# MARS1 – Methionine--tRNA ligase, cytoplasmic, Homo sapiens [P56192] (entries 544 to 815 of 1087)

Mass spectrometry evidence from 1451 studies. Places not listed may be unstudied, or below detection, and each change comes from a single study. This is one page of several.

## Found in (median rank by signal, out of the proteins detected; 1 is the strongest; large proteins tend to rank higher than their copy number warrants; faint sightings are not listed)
triple-negative breast cancer cells [#670 of 2300 (1 study)]
dermal fibroblasts [#1000 of 5300 (10 studies, middle half 790 to 1300)]
endometrium [#890 of 4000 (1 study)]
skin organoid epidermis [#1200 of 7100 (1 study)]
neuroepithelial stem cells [#800 of 3200 (1 study)]
colon cancer cells [#1100 of 6100 (1 study)]
HSMM-C3 cells [#920 of 4100 (1 study)]
olfactory neuroepithelial cells [#780 of 2900 (1 study)]
KM12C cells [#1200 of 6800 (1 study)]
Hs 766T cells [#700 of 2400 (2 studies, 640 to 760)]
bone marrow reticulocytes [#600 of 1700 (1 study)]
OV231 cells [#1200 of 7200 (1 study)]
mature monocyte-derived dendritic cells [#890 of 3800 (1 study)]
RT-112 cells [#730 of 2600 (2 studies, 130 to 1300)]
SF188 cells [#760 of 2800 (1 study)]
lung [#930 of 4000 (8 studies, middle half 770 to 1700)]
monocyte-derived macrophages [#1000 of 5000 (8 studies, middle half 910 to 1500)]
Huh7 xenograft tumor (Homo sapiens with Mus musculus) [#970 of 4400 (1 study)]
hematopoietic stem cells [#870 of 3500 (1 study)]
hepatic progenitor cells [#860 of 3400 (1 study)]
peripheral blood leukemia cells [#1100 of 5600 (3 studies)]
SU.86.86 cells [#1300 of 7900 (1 study)]
143B cells [#990 of 4500 (1 study)]
THP-1 cells [#980 of 4400 (19 studies, middle half 710 to 1300)]
brain organoids (Homo sapiens with Oropouche virus) [#1100 of 5200 (1 study)]
monocyte-derived mature dendritic cells (Homo sapiens with Human alphaherpesvirus 2) [#920 of 3900 (1 study)]
neurons [#1100 of 5800 (1 study)]
chronic lymphocytic leukemia cells [#920 of 3800 (3 studies, 690 to 1500)]
mobilized peripheral blood CD34+ cells [#1400 of 8300 (1 study)]
CD4+ CAR-T cells [#1100 of 5100 (1 study)]
AMO-1 cells [#940 of 3900 (2 studies, 800 to 1100)]
kidney cortex [#1000 of 4600 (2 studies, 900 to 1100)]
colorectal tumor [#950 of 4000 (5 studies, 810 to 1400)]
breast [#1100 of 5900 (3 studies, 760 to 1900)]
cytotrophoblast progenitor cells [#810 of 2900 (1 study)]
PANC-1 and stellate cell co-culture [#700 of 2200 (1 study)]
brainstem organoids [#820 of 3000 (1 study)]
CD34+ bone marrow cells [#960 of 4100 (1 study)]
ES-2 cells [#1100 of 4800 (1 study)]
LGG275 astrocytoma cells [#1100 of 5300 (1 study)]
iPSC-derived microglia [#1200 of 6500 (3 studies, 960 to 1900)]
primary hepatocytes [#1100 of 5400 (2 studies, 1100 to 1200)]
medulloblastoma tumor [#1400 of 8300 (1 study)]
HCC827 cells [#1000 of 4500 (2 studies, 330 to 1700)]
KURAMOCHI cells [#1100 of 5100 (1 study)]
myotubes [#770 of 2500 (3 studies, 480 to 1200)]
pancreatic tumor [#1100 of 5100 (4 studies, 770 to 1400)]
2-cell embryo [#1200 of 6100 (1 study)]
blood platelets [#880 of 3200 (3 studies, 640 to 1200)]
anterior lens capsule [#1100 of 5500 (1 study)]
HGEK-16 gingival keratinocytes [#860 of 3100 (1 study)]
induced hepatocytes [#1200 of 5900 (1 study)]
premotor cortex [#940 of 3700 (1 study)]
monocyte-derived mature dendritic cells [#970 of 3900 (1 study)]
double-positive cells [#1200 of 5800 (1 study)]
CD3+ T cells [#870 of 3100 (1 study)]
breast tumor [#950 of 3700 (8 studies, middle half 750 to 1200)]
tear fluid [#770 of 2400 (3 studies, 760 to 1200)]
white matter [#1100 of 5200 (2 studies, 840 to 1500)]
hESC-derived organoids [#1300 of 7200 (1 study)]
THP-1 cells (Homo sapiens with Mycobacterium marinum) [#880 of 3100 (1 study)]
NCI-H1650 cells [#920 of 3300 (1 study)]
honeycomb cyst airway [#960 of 3500 (1 study)]
germinal vesicle oocytes [#1300 of 6000 (1 study)]
iPSC-derived podocytes [#940 of 3400 (1 study)]
blastocyst [#1200 of 5800 (1 study)]
BeWo b30 cells [#1000 of 4000 (1 study)]
brain [#1100 of 4500 (4 studies, 840 to 1600)]
HMEC-1 cells [#940 of 3300 (1 study)]
bone marrow stromal cells [#870 of 2800 (2 studies, 770 to 970)]
iPSC-derived dopaminergic neurons [#1500 of 8800 (1 study)]
HFF cells infected with parasites (Toxoplasma gondii with Homo sapiens) [#1100 of 4000 (1 study)]
synovial fibroblasts [#1100 of 4100 (2 studies, 730 to 1400)]
H1944 cells [#860 of 2700 (1 study)]
HCC38 cells [#520 of 960 (1 study)]
MO3.13 cells [#720 of 1800 (4 studies, 480 to 1200)]
peripheral blood AML blasts [#1300 of 5500 (1 study)]
hepatocyte-like cells [#960 of 3300 (1 study)]
hippocampal graft (Homo sapiens with Mus musculus) [#1500 of 7600 (1 study)]
urinary bladder [#940 of 3100 (2 studies, 440 to 1400)]
microglia [#1400 of 7200 (1 study)]
iPSC-derived cardioids [#1200 of 4600 (1 study)]
1411H cells [#780 of 2100 (1 study)]
EBC-1 cells [#1200 of 5000 (2 studies, 740 to 1700)]
leukemic stem/progenitor cells [#1500 of 7800 (1 study)]
mammary xenograft tumor (Homo sapiens with Mus musculus) [#1600 of 8100 (1 study)]
CD8+ T cells [#880 of 2600 (3 studies, 530 to 1100)]
skin-derived mast cells [#1100 of 4100 (1 study)]
heart left ventricle [#1100 of 4300 (4 studies, 1100 to 1200)]
VL-17A cells [#1400 of 6100 (1 study)]
OCI cells [#940 of 2900 (1 study)]
CD8+ T cell clones [#940 of 2800 (1 study)]
cardiac microtissue [#1000 of 3300 (1 study)]
HFF-1 cells (Homo sapiens with Monkeypox virus) [#970 of 3000 (1 study)]
bone marrow-derived mesenchymal stromal cells [#450 of 650 (1 study)]
colon mucosa [#1100 of 3700 (4 studies, 700 to 1400)]
pancreatic ductal adenocarcinoma cells [#680 of 1400 (1 study)]
SCC-25 cells [#1000 of 3300 (1 study)]
SNU-475 cells [#570 of 1000 (1 study)]
iPSC-derived macrophages [#1200 of 4500 (4 studies, 780 to 1600)]
colon [#1200 of 4400 (7 studies, 1000 to 2000)]
regulatory T cells [#1000 of 3100 (1 study)]
monocytes [#980 of 2900 (4 studies, 770 to 1100)]
HK-2 cells [#1200 of 4600 (2 studies, 780 to 1700)]
iris [#960 of 2800 (1 study)]
cortical neurons [#850 of 2200 (1 study)]
pleura [#1400 of 5500 (1 study)]
pancreatic tumor epithelium [#1000 of 3200 (1 study)]
BEAS-2B cells [#1300 of 5100 (2 studies, 1200 to 1500)]
CA1 region of hippocampus [#1400 of 5300 (1 study)]
786-O cells [#810 of 1900 (2 studies, 540 to 1100)]
kidney tubules [#1300 of 5000 (1 study)]
H1975 cells [#1000 of 3000 (1 study)]
glioblastoma tumor [#1000 of 3100 (1 study)]
THP-1 macrophages [#1300 of 4800 (8 studies, middle half 1300 to 1400)]
tonsil [#1300 of 5000 (1 study)]
kidney [#1100 of 3200 (7 studies, 450 to 1600)]
stem cell-derived islets [#1300 of 4700 (1 study)]
oral squamous cell carcinoma [#1300 of 4600 (1 study)]
skin tumor [#1500 of 6500 (1 study)]
thymus [#1100 of 3100 (1 study)]
AML cells [#1500 of 5800 (4 studies, 290 to 1600)]
colorectal adenoma [#1400 of 5200 (2 studies, 1100 to 1700)]
bone marrow leukemic blasts [#890 of 2200 (1 study)]
pheochromocytoma cells [#1200 of 3600 (1 study)]
metastatic tumor [#870 of 2100 (1 study)]
pancreatic stroma [#870 of 2000 (1 study)]
SGBS preadipocytes [#990 of 2600 (1 study)]
blood neutrophils [#1200 of 4000 (6 studies, 850 to 1300)]
oocytes [#850 of 1900 (1 study)]
vertebra bone marrow [#1400 of 5400 (1 study)]
CHP-212 cells [#860 of 1900 (1 study)]
bile duct [#1300 of 4600 (1 study)]
peripheral blood leukocytes [#1300 of 4100 (1 study)]
cerebral cortex [#1500 of 5500 (5 studies, 1200 to 2700)]
left ventricle [#1400 of 5000 (5 studies, 1200 to 2100)]
intermediate monocytes [#1300 of 4100 (1 study)]
telencephalic organoids [#1500 of 5900 (1 study)]
liver [#1400 of 4700 (20 studies, middle half 1100 to 1600)]
Hs68 cells [#680 of 1200 (1 study)]
conventional CD4+ T cells [#1100 of 3000 (1 study)]
cultured adipocytes [#1500 of 6000 (1 study)]
pancreatic ductal adenocarcinoma xenograft (Homo sapiens with Mus musculus) [#1100 of 2800 (1 study)]
patient-derived glioblastoma cells [#1300 of 4100 (1 study)]
N/TERT-1 keratinocytes [#1700 of 6900 (1 study)]
epidermis [#960 of 2300 (3 studies, 890 to 970)]
jejunal mucosa [#1600 of 6400 (1 study)]
CuFi-5 cells [#1200 of 3700 (1 study)]
IMR-90 cells [#1800 of 7500 (1 study)]
cardiac fibroblasts [#1200 of 3200 (2 studies, 620 to 1700)]
interventricular septum [#1500 of 5400 (1 study)]
HFE145 cells [#1000 of 2400 (1 study)]
circulating osteoprogenitor cells [#1100 of 2900 (1 study)]
brown adipocytes [#1200 of 3100 (1 study)]
cortical plate [#1100 of 2600 (1 study)]
NCM460 cells [#770 of 1300 (1 study)]
thyroid gland [#1400 of 4100 (2 studies, 1200 to 1600)]
entorhinal cortex [#1500 of 4800 (1 study)]
right atrium [#1600 of 5200 (2 studies, 1400 to 1800)]
substantia nigra [#1500 of 5000 (2 studies, 750 to 2300)]
BJ fibroblasts [#1100 of 2500 (1 study)]
breast cell lines [#1100 of 2300 (1 study)]
teratoma [#1300 of 3400 (1 study)]
platelets [#1300 of 3300 (6 studies, 1000 to 1800)]
jejunal enterocytes [#1700 of 6200 (1 study)]
menstrual blood-derived mesenchymal stem cells [#780 of 1300 (1 study)]
neutrophils [#1200 of 3200 (3 studies, 1100 to 2000)]
B cells [#1200 of 2900 (3 studies, 860 to 1200)]
MCF7-TR cells [#800 of 1300 (1 study)]
temporal cortex [#1500 of 4800 (2 studies, 1500 to 1600)]
macrophages [#1400 of 3600 (2 studies, 1100 to 1600)]
head and neck squamous cell carcinoma tumor [#2200 of 9200 (1 study)]
intervertebral disc (Homo sapiens with Mycobacterium tuberculosis) [#840 of 1400 (1 study)]
high-grade glioma [#1300 of 3500 (2 studies, 1100 to 1600)]
left atrium [#1600 of 5300 (1 study)]
esophagus [#1200 of 2800 (6 studies, 600 to 1700)]
epithelial cells [#1200 of 2900 (1 study)]
HBLAK cells [#1100 of 2400 (1 study)]
hippocampus [#1500 of 4200 (3 studies, 1200 to 1600)]
carotid atherosclerotic plaque [#1500 of 4400 (1 study)]
adipose-derived stem cells [#1300 of 3100 (1 study)]
small airway [#1200 of 2600 (1 study)]
hepatocyte spheroids [#1300 of 3200 (3 studies, 1200 to 1400)]
intrahepatic cholangiocarcinoma cell lines [#1200 of 2700 (1 study)]
skull bone marrow [#1500 of 4300 (1 study)]
pelvis bone marrow [#1700 of 5500 (1 study)]
perirhinal cortex [#1700 of 4900 (1 study)]
glomeruli [#1500 of 3800 (2 studies, 910 to 2000)]
glomerulus [#1000 of 1900 (3 studies, 1000 to 1200)]
3D bone model [#1400 of 3300 (1 study)]
frontal lobe [#1300 of 3000 (1 study)]
hepatocytes [#1400 of 3500 (7 studies, 1200 to 2000)]
umbilical cord blood [#1100 of 2200 (1 study)]
monocyte-derived dendritic cells [#1100 of 2100 (1 study)]
metastatic pancreatic ductal adenocarcinoma tumor [#2100 of 7000 (1 study)]
sputum [#1300 of 2600 (1 study)]
mitral valve [#1300 of 3000 (1 study)]
thyroid [#1100 of 2100 (2 studies, 990 to 1300)]
esophageal epithelium [#1200 of 2500 (1 study)]
adipocytes [#1500 of 3700 (2 studies, 350 to 2700)]
right atrial appendage [#1600 of 3900 (1 study)]
pelvis [#1800 of 5400 (1 study)]
placental villi (Homo sapiens with Zika virus) [#1400 of 3200 (1 study)]
thoracic aorta [#2100 of 6800 (1 study)]
QH cells [#1500 of 3500 (1 study)]
femoral artery [#1500 of 3600 (1 study)]
dermis [#1300 of 2500 (2 studies, 1200 to 1400)]
ascending colon [#1200 of 2300 (1 study)]
sensorimotor cortex [#1500 of 3200 (1 study)]
skin [#1600 of 3400 (9 studies, middle half 1000 to 1700)]
amnion [#1200 of 2100 (1 study)]
ventricular zone [#1300 of 2600 (1 study)]
oral squamous cell carcinoma tissue [#1100 of 1700 (1 study)]
RD cells (Homo sapiens with Enterovirus A71) [#1400 of 2600 (1 study)]
lung airway cells [#1000 of 1500 (1 study)]
iPSC-derived neural stem cells [#1000 of 1500 (1 study)]
medulla oblongata [#1400 of 2900 (1 study)]
HepaRG cells [#1300 of 2200 (1 study)]
vertebra [#2000 of 5700 (1 study)]
iPSC-derived neural stem cells (Homo sapiens with Zika virus) [#1000 of 1500 (1 study)]
skeletal muscle [#1600 of 3700 (6 studies, 1300 to 2100)]
middle temporal gyrus [#1500 of 3200 (1 study)]
cerebellum [#1700 of 3800 (3 studies, 890 to 1700)]
motor cortex [#1500 of 3000 (1 study)]
placenta [#1100 of 1600 (1 study)]
ileum [#1600 of 3500 (1 study)]
rectal cancer [#1700 of 4000 (1 study)]
prostate [#1400 of 2500 (3 studies, 1100 to 1600)]
epidermis of skin equivalent [#1700 of 3700 (1 study)]
brainstem [#1800 of 4000 (1 study)]
right ventricle myocardium [#1400 of 2600 (1 study)]
heart [#1800 of 4200 (3 studies, 1000 to 2300)]
left ventricle myocardium [#1500 of 2700 (2 studies, 1300 to 1700)]
olfactory bulb [#1600 of 3000 (2 studies, 970 to 2200)]
ovary [#1700 of 3600 (2 studies, 1500 to 1900)]
parietal cortex [#1700 of 3700 (1 study)]
epithelium overlying fibroblastic foci [#1400 of 2500 (1 study)]
amygdala [#1200 of 1700 (1 study)]
gingival crevicular fluid (Homo sapiens with microbial community) [#1400 of 2500 (1 study)]
alveolar type 2 epithelial cells [#1500 of 2600 (1 study)]
placental villi [#1700 of 3200 (1 study)]
HCT-15 cells [#2300 of 5900 (2 studies, 1200 to 3400)]
adipose tissue mast cells [#1600 of 3000 (1 study)]
naive B cells [#1300 of 1800 (1 study)]
fibroblastic foci [#1600 of 2700 (1 study)]
lymph node [#1300 of 2000 (1 study)]
occipital cortex [#1900 of 3800 (1 study)]
colon submucosa/wall [#1700 of 3000 (1 study)]
RH36 cells [#2000 of 4300 (1 study)]
intestine [#1600 of 2600 (1 study)]
infrarenal aorta [#1500 of 2300 (1 study)]
stratum corneum [#1800 of 3500 (1 study)]
NUGC-4 cells [#1500 of 2300 (1 study)]
skull [#2000 of 4200 (2 studies, 2000 to 2100)]
meningioma [#1500 of 2100 (1 study)]
temporal lobe [#1900 of 3800 (1 study)]
skin mast cells [#1700 of 2900 (1 study)]
epidermal keratinocytes [#1900 of 3400 (2 studies, 1500 to 2200)]
Huh-7 Lunet cells [#1700 of 2700 (1 study)]
frontal cortex [#2000 of 3700 (3 studies, 1100 to 2000)]
amniotic fluid cells [#1700 of 2700 (1 study)]
soleus muscle [#2400 of 4700 (2 studies, 1300 to 3400)]
dorsolateral prefrontal cortex [#1900 of 2800 (1 study)]
olfactory mucosa [#2000 of 3300 (1 study)]
sonicate fluid [#1800 of 2700 (1 study)]
tumor-associated macrophages [#2400 of 4700 (2 studies, 1000 to 3800)]
aortic valve [#2200 of 3800 (1 study)]
myocardium [#2000 of 2800 (1 study)]
blood [#2200 of 3400 (1 study)]
PEO1 cells [#3000 of 6300 (1 study)]
occipital artery [#2500 of 4200 (1 study)]
temporal artery [#2800 of 4200 (1 study)]